# Heart lipids after 8 weeks of treadmill endurance training versus sedentary controls in male F344 rats

Adult male Fischer 344 rats, about six months old, ran on a treadmill five days a week for eight weeks. The programme was progressive, at roughly 70% of VO2max, and rose to 50 minutes per session. Age-matched controls were placed in a stationary treadmill lane for 15 minutes a day, five days a week. Lipids were extracted from whole heart and measured by untargeted reversed-phase LC-MS in negative ion mode.

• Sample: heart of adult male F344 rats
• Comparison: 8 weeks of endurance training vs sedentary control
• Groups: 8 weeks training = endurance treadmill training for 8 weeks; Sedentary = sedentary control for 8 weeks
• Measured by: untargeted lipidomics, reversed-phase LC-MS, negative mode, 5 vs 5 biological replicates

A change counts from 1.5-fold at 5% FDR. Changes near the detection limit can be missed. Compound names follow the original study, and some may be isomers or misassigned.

Of 147 compounds compared, 1 was higher and none lower in “8 weeks training” than in “Sedentary”.

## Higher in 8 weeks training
• PC 16:0_20:5; 1.6x, q=0.01

The lipid that passed the test is a phosphatidylcholine carrying palmitic acid and eicosapentaenoic acid (20:5, an omega-3 fatty acid), which was higher in trained hearts. This is a moderate change, so it should be treated as a lead and not as evidence of a broad remodelling of the cardiac lipidome.